## HEXIM2 (Protein HEXIM2), Homo sapiens [Q96MH2]

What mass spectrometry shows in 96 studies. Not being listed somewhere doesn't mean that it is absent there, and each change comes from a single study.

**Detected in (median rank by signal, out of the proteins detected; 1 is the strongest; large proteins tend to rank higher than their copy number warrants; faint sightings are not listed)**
  colon cancer cells [no. 1300 of 6100 (1 study)]
  skin-derived mast cells [no. 1100 of 4100 (1 study)]
  induced hepatocytes [no. 1900 of 5900 (1 study)]
  choroid plexus organoids [no. 2100 of 6300 (1 study)]
  melanoma cells [no. 2300 of 7400 (1 study)]
  MelJuSo cells [no. 2400 of 6700 (1 study)]
  LPS141 cells [no. 2800 of 6600 (1 study)]
  LNCaP cells [no. 3300 of 8800 (1 study)]
  hESC-derived organoids [no. 3200 of 7200 (1 study)]
  breast tumor [no. 2600 of 4600 (1 study)]
  MM.1S cells [no. 3400 of 7600 (2 studies, 1400 to 5400)]
  Merkel cell carcinoma xenograft tumor (Homo sapiens with Mus musculus) [no. 4100 of 11000 (1 study)]
  EBC-1 cells [no. 3500 of 7100 (1 study)]
  LP-1 cells [no. 4000 of 8100 (1 study)]
  MIA PaCa-2 cells [no. 4100 of 8600 (1 study)]
  HCT116 cells [no. 4300 of 8700 (2 studies, 2400 to 6200)]
  MCF7 cells [no. 4200 of 8000 (3 studies, 3200 to 5100)]
  lentoid bodies [no. 4500 of 8700 (1 study)]
  HepG2 cells [no. 4300 of 7800 (6 studies, 2300 to 5700)]
  NCI-H2030 cells [no. 3800 of 6200 (1 study)]
  MD55A3 cells [no. 4300 of 7700 (1 study)]
  Ishikawa cells [no. 4000 of 6800 (1 study)]
  cerebral organoids [no. 3900 of 6100 (1 study)]
  SK-MEL-2 cells [no. 4000 of 6600 (1 study)]
  OPM-2 cells [no. 4500 of 8100 (1 study)]
  VL-17A cells [no. 3900 of 6100 (1 study)]
  OV81.2 cells [no. 4300 of 7200 (1 study)]
  colorectal tumor [no. 5000 of 10000 (1 study)]
  HEK293 cells [no. 4100 of 6700 (2 studies, 1000 to 7200)]
  A549 cells [no. 4400 of 7400 (7 studies, 3300 to 5800)]
  Huh7 cells [no. 4000 of 6200 (1 study)]
  SH-SY5Y cells [no. 4400 of 7500 (1 study)]
  A549-ACE2 cells (Homo sapiens with Severe acute respiratory syndrome coronavirus 2) [no. 4100 of 6300 (1 study)]
  NB1 cells [no. 4200 of 6700 (1 study)]
  A549-ACE2 cells [no. 4200 of 6300 (1 study)]
  iPSC-derived retinal pigment epithelium [no. 4600 of 7600 (1 study)]
  Ramos cells [no. 4600 of 6800 (1 study)]
  BT-549 cells [no. 4600 of 7000 (1 study)]
  LNCaP AI cells [no. 4600 of 6700 (1 study)]
  iPSC-derived dopaminergic neurons [no. 5200 of 8800 (1 study)]
  NCI-H660 cells [no. 5500 of 9500 (1 study)]
  A549 cells (Homo sapiens with Influenza A virus) [no. 5300 of 8600 (1 study)]
  GSC456 glioblastoma stem cells [no. 4800 of 7000 (1 study)]
  NCI-H929 cells [no. 5300 of 8500 (1 study)]
  cancer cell lines [no. 5000 of 7300 (1 study)]
  microglia [no. 5000 of 7200 (1 study)]
  SW1463 cells [no. 5600 of 8600 (1 study)]
  OCI-Ly1 cells [no. 5400 of 7900 (1 study)]
  A375 cells [no. 5400 of 8000 (4 studies, 3500 to 6100)]
  SEM cells [no. 5600 of 8100 (1 study)]
  trophectoderm-like cells [no. 5800 of 8600 (1 study)]
  D283 Med cells [no. 6300 of 9600 (1 study)]
  T-REx-293 cells [no. 6200 of 8900 (1 study)]
  iPSC-derived cardiomyocytes [no. 7300 of 11000 (1 study)]
  LS180 cells [no. 7400 of 11000 (1 study)]
  SK-MEL-28 cells [no. 7400 of 11000 (1 study)]

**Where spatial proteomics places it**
  nucleus [NCI-H1568 cells, NCI-H1975 cells, NCI-H2009 cells]
  nucleosol [HCC827 cells, MCF7 cells]

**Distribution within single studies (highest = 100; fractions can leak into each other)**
  HCC1143 cells 100, T47D cells 70, HCC1419 cells 68, SUM149PT cells 65, down to BT-20 cells 43
  HCC1937 cells 100, MDA-MB-453 cells 75, SUM185PE cells 68, MDA-MB-468 cells 61, down to BT-549 cells 49

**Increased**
  human A375 melanoma cells | gemcitabine (20 nM, 24 h) vs untreated | 1.6x (n=3)
  human A549 cells | NS1 G184R vs NS1 G184 virus (F103/M106 background) | quantified only in FM G184R (n=6)
  human Calu-3 lung adenocarcinoma cells | ancestral SARS-CoV-2 (7 days) vs UV-inactivated ancestral virus | 1.5x (n=3)
  human Calu-3 lung adenocarcinoma cells | ancestral SARS-CoV-2 (7 days) vs not infected | 1.6x (n=3)
  human Calu-3 lung adenocarcinoma cells | alpha variant SARS-CoV-2 (7 days) vs not infected | 1.3x (n=3)
  human HEK293T cells | chronic heat stress 39 °C for 1 day vs 37 °C, Hsp90α knockout | 1.5x (n=3)
  human HEK293T cells | chronic heat stress 39 °C for 4 days vs 37 °C, Hsp90α knockout | 1.7x (n=3)
  human induced pluripotent stem cells 201B7 vs human dermal fibroblasts HDF1388 in culture | iPSC 201B7 vs parental dermal fibroblasts | 2.2x (n=3)
  human KM-12 colorectal cancer cells | 100 nM CG-428 (2 h) vs DMSO | 1.9x (n=3)
  human LX2 hepatic stellate cells | A-83-01 vs no inhibitor, both with TGFb | 2.4x (n=3)
  human PaTu-8902 pancreatic cancer cells | 500 nM brequinar (7 days) vs DMSO | 1.3x (n=3)
  human ReNcell neural stem cells differentiated into neurons | day 8 vs day 0 of neuronal induction, 2D culture | 1.7x (n=2)

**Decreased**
  human CHLA-25 Ewing sarcoma cells with doxycycline-inducible EWSR1-ERG shRNA | doxycycline-induced EWSR1-ERG knockdown vs untreated | 2.7x (n=3)
  human EW-3 Ewing sarcoma cells with doxycycline-inducible EWSR1-ERG shRNA | doxycycline-induced EWSR1-ERG knockdown vs untreated | 1.6x (n=3)
  human HEK293T cells | MG132 vs DMSO in complete medium | 1.8x (n=4)
  human HEK293T cells | MG132 vs DMSO in cysteine-free medium | 1.8x (n=4)
  induced hepatocytes differentiated from human iPSCs in culture vs human induced pluripotent stem cells | induced hepatocytes vs iPSCs, both control | 2x (n=5)
  human induced pluripotent stem cells differentiated into keratinocytes in culture | day 17 of differentiation vs day 0 | 2.1x (n=5)
  human KOLF2.1J iPSCs differentiated into neurons in culture | day 3 of neuronal differentiation vs undifferentiated iPSCs | 2.4x (n=5)
  human iPSC-derived (KOLF2.1J) neurons differentiated for 21 days | HSV-1 (MOI 0.1, 5 days) vs mock infection | 2.9x (n=3)
  human Ff-I01 iPSCs differentiated into hepatocyte-like cells in 2D culture | day 11 of differentiation vs day 0 iPSCs | 1.6x (n=3)
  human Ff-I01 iPSCs differentiated into hepatocyte-like cells in 2D culture | day 13 of differentiation vs day 0 iPSCs | 1.8x (n=3)
  human LM3 hepatocellular carcinoma cells | MALAT1 knockdown vs negative control | quantified only in control (n=3)
  human MDA-MB-231 breast cancer cells | WEHI-092 (10 µM, 24 h) vs DMSO | 1.7x (n=4)
  human MDA-MB-231 breast cancer cells | WEHI-092 (6 h) vs DMSO | 1.5x (n=5)
  human SW1222 colorectal cancer cells | acidic pH 6.4 vs pH 7.4, both in hypoxia | 2x (n=3)

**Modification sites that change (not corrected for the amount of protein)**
  S14 phosphorylation (Q96MH2): human PANC-1 pancreatic carcinoma cells | vvDD-IL2 vaccinia virus infection vs mock | 1.3x higher (n=4)
  S29 phosphorylation (Q96MH2): human MCF-7 breast cancer cells | FGF4 (1 h) vs untreated | 2.4x lower (n=3)
  S29 phosphorylation (Q96MH2): human OVCAR5 ovarian cancer cells | cisplatin for 24 h vs untreated, V5-CT45 cells | 2x higher (n=4)
  S29 phosphorylation (Q96MH2): human OVCAR-8 ovarian cancer cells | brigatinib (2.5 µM, 24 h) vs untreated | 1.6x higher (n=3)
  S29 phosphorylation (Q96MH2): human RPE1 epithelial cells | DYRK1B-SFB overexpression (doxycycline, 36 h) vs DYRK1B control line | 1.3x higher (n=2)
  S29 phosphorylation (Q96MH2): differentiated human SGBS adipocytes at day 12 | 2 µM rosiglitazone vs solvent control | 2.2x higher (n=4)
  S39 phosphorylation (Q96MH2): human OVCAR5 ovarian cancer cells | cisplatin for 24 h vs untreated, V5 control cells | 3.5x higher (n=4)
  S51 phosphorylation (Q96MH2): washed blood platelets from healthy adult volunteers | CRP-XL (10 µg/ml, 5 min) vs resting | 1.4x lower (n=5)
  S76 phosphorylation (Q96MH2): human 5637 bladder cancer cells | hypoxia and glucose deprivation vs normoxia and glucose-replete | 1.7x lower (n=3)
  S76 phosphorylation (Q96MH2): human cardiac myocytes (HCM) in culture | 10% serum (10 min) vs untreated | 1.8x lower (n=4)
  S76 phosphorylation (Q96MH2): human OVCAR5 ovarian cancer cells | cisplatin for 24 h vs untreated, V5 control cells | 1.7x higher (n=4)
  S76 phosphorylation (Q96MH2): human RPE1 epithelial cells | DYRK1B-SFB overexpression (doxycycline, 36 h) vs DYRK1B control line | 4.9x lower (n=2)
  S76 phosphorylation (Q96MH2): human RPE-1 retinal pigment epithelial cells | DYRK1A(WT)-SFB overexpression vs parental | 1.4x higher (n=4)
  S76 phosphorylation (Q96MH2): human RPE-1 retinal pigment epithelial cells | kinase-dead DYRK1A(K188R)-SFB vs wild-type DYRK1A-SFB overexpression | 1.3x lower (n=4)
  S76 phosphorylation (Q96MH2): human skin-derived mast cells cultured from skin | SCF (30 min) vs untreated | 1.7x lower (n=3)
  S76 phosphorylation (Q96MH2): human skin-derived mast cells cultured from foreskin tissue | SCF (30 min) vs untreated | 1.7x lower (n=3)
  S81 phosphorylation (Q96MH2): human BT-474 cells | 10% serum (10 min) vs untreated | 1.8x lower (n=4)
  S81 phosphorylation (Q96MH2): human HCT116 cells | Salmonella infection for 2 h vs 30 min | 1.6x lower (n=3)
  S81 phosphorylation (Q96MH2): human OVCAR5 ovarian cancer cells | cisplatin for 24 h vs untreated, V5 control cells | 2.2x higher (n=4)
  S81 phosphorylation (Q96MH2): human OVCAR5 ovarian cancer cells | cisplatin for 24 h vs untreated, V5-CT45 cells | 2.9x higher (n=4)
  T32 phosphorylation (Q96MH2): human OVCAR5 ovarian cancer cells | cisplatin for 24 h vs untreated, V5 control cells | 2.9x higher (n=4)
  T32 phosphorylation (Q96MH2): human OVCAR5 ovarian cancer cells | cisplatin for 24 h vs untreated, V5-CT45 cells | 4.7x higher (n=4)